ELSPBP1 – Epididymal sperm-binding protein 1 in Sus scrofa

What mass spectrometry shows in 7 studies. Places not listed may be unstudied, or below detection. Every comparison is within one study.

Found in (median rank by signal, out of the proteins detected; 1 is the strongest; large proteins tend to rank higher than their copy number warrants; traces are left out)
sperm [#43 of 1500 (2 studies, 40 to 46)]
sperm [#63 of 1700 (1 study)]

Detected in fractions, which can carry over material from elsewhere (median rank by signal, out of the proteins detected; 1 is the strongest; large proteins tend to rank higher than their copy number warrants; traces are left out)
seminal plasma, extracellular vesicles [#110 of 1500 (4 studies, 36 to 250)]